ELCL (Protein ELC-like) in Arabidopsis thaliana [Q9FFY6]

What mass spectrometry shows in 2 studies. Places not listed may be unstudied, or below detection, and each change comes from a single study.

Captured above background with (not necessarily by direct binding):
- streptavidin pull-downs from roots of Arabidopsis thaliana seedlings fed biotin | CASP1-TurboID vs cytosolic TurboID | quantified only in CASP1-TurboID (n=3)
- streptavidin pull-downs from roots of Arabidopsis thaliana seedlings fed biotin | CASP1-TurboID vs plasma membrane TurboID (SYP122) | quantified only in CASP1-TurboID (n=3)
- streptavidin pull-downs from biotin-treated 7-day-old Arabidopsis thaliana seedlings | GBPL3-TurboID-3HA pull-down vs wild-type control pull-down | quantified only in GBPL3 bait (n=2)